Title: JEQ12_007358 (60S acidic ribosomal protein P0) in Ovis aries

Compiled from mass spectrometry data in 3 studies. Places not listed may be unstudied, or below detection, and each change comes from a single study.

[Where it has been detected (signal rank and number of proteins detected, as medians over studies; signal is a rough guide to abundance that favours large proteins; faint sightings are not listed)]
- lymphatic muscle cells  rank 150 of 770 (1 study)
- liver  rank 380 of 4800 (1 study)

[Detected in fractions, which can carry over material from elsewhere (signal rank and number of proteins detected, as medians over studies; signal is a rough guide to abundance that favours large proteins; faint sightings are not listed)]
- amniotic epithelial cells, culture medium  rank 360 of 2400 (1 study)